**LZTFL1 Leucine zipper transcription factor like 1 in Chlorocebus sabaeus**

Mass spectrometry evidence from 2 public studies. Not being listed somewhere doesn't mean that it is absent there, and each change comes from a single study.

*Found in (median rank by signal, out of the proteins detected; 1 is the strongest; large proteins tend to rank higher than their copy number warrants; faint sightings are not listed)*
- COS-7 cells: #3500 of 7900 (1 study)
- Vero E6 cells (Chlorocebus sabaeus with Severe acute respiratory syndrome coronavirus 2): #3400 of 6100 (1 study)
- Vero E6 cells: #3500 of 6100 (1 study)